## hisS – Histidine--tRNA ligase, Francisella tularensis

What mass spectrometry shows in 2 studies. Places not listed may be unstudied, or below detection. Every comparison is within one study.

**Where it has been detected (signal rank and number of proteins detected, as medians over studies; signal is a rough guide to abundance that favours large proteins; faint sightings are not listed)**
cultured cells [rank 600 of 1300 (1 study)]

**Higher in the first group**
lpxD1 null mutant vs wild type, both at 18 °C [membrane-enriched fraction of Francisella tularensis subsp. novicida U112 cultures]: 2.6× (n=3)
lpxD1 null mutant vs wild type, both at 21 °C [membrane-enriched fraction of Francisella tularensis subsp. novicida U112 cultures]: 1.8× (n=3)
lpxL null mutant vs wild type, both at 21 °C [membrane-enriched fraction of Francisella tularensis subsp. novicida U112 cultures]: 1.7× (n=3)